**Amuc_0969 – Galactokinase, Akkermansia muciniphila [B2UQR6]**

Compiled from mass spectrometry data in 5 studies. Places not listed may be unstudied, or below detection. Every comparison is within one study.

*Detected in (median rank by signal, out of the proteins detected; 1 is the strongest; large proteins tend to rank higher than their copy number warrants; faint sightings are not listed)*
  cultured cells — no. 290 of 710 (3 studies, 220 to 300)
  feces (Mus musculus with Bacteroides caecimuris with Akkermansia muciniphila) — no. 1800 of 3900 (1 study)

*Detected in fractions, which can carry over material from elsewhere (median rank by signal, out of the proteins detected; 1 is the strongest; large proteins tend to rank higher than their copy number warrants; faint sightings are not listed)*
  cultured cells, EV-free supernatant — no. 120 of 1000 (1 study)

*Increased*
  feces of gnotobiotic mice colonized with Bacteroides caecimuris | added Akkermansia muciniphila vs Bacteroides caecimuris alone, in control mice | quantified only in wild type, +Akkermansia (n=6)
  feces of gnotobiotic mice colonized with Bacteroides caecimuris | added Akkermansia muciniphila vs Bacteroides caecimuris alone, in Hsp60-deleted mice | quantified only in Hsp60 deletion, +Akkermansia (n=6)

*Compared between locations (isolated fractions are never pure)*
  secreted fractions of Akkermansia muciniphila culture medium | extracellular vesicles vs EV-free supernatant | 290× lower (n=3)